DDX59 (RNA helicase), Gallus gallus [A0A3Q2TUT5]

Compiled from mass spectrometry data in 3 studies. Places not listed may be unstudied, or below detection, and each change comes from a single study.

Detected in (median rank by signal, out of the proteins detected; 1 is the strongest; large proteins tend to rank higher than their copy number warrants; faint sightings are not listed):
- DT40 cells  #2000 of 4100 (1 study)
- bursa of Fabricius (Gallus gallus with Reticuloendotheliosis virus)  #3000 of 5600 (1 study)

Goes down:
- chondrogenic micromass cultures from chicken embryonic limb bud chondroprogenitor cells; day 6 vs day 1 of chondrogenic culture: 2.9× (n=3)